Sulfatase-modifying factor enzyme domain-containing protein (CNAG_04737), Cryptococcus neoformans

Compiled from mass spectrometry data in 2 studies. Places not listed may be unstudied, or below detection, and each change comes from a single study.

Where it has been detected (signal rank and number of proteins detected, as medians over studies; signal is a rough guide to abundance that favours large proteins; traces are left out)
* cultured cells [#800 of 3500 (2 studies, 690 to 920)]

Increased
* DMEM at 37°C and 5% CO2 vs YPD at 30°C, wild type — Cryptococcus neoformans KN99 cells — 3.3x (n=4)
* hypervirulent isolate UgCl422 vs reference strain KN99α — Cryptococcus neoformans serotype A strains cultured in YPD broth — 2.3x (n=4)